**Schizosaccharomyces pombe prw1 RbAp48-related WD40 repeat-containing protein prw1**

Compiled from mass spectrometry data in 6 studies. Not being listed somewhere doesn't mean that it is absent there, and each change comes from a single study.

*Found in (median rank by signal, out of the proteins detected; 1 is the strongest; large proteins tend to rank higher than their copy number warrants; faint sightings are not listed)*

* cultured cells; rank 1100 of 2400 (3 studies, 830 to 1300)

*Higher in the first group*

* Schizosaccharomyces pombe whole-cell lysates | phosphate-free medium for 8 h vs before starvation | 1.3-fold
* Schizosaccharomyces pombe whole-cell lysates | phosphate-free medium for 12 h vs before starvation | 1.3-fold
* culture medium of Schizosaccharomyces pombe cells grown in defined synthetic medium for 12 h | phosphate starvation for 12 h vs phosphate-replete medium | 8.1-fold (n=3)

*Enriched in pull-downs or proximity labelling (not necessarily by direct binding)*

* anti-GFP pull-downs of MNase-solubilized chromatin from fission yeast cells | GFP-CENP-A (Cnp1) pull-down vs untagged control | 5.2-fold (n=4)